== pyrH, Uridylate kinase in Vibrio cholerae ==

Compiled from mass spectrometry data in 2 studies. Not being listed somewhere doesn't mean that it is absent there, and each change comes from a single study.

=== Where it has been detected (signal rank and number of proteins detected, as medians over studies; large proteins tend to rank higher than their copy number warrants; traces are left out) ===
* cultured cells [#340 of 2200 (1 study)]

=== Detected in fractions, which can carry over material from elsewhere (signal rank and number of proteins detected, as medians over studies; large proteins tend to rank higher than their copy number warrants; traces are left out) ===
* cultured cells, membranes [#410 of 1700 (1 study)]

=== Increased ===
* luxO and hapR double knockout vs luxO knockout, in Vibrio cholerae cells: 1.3× (n=4)

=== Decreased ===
* rpoN knockout vs parent strain, in Vibrio cholerae N16961 cells: 1.3× (n=4)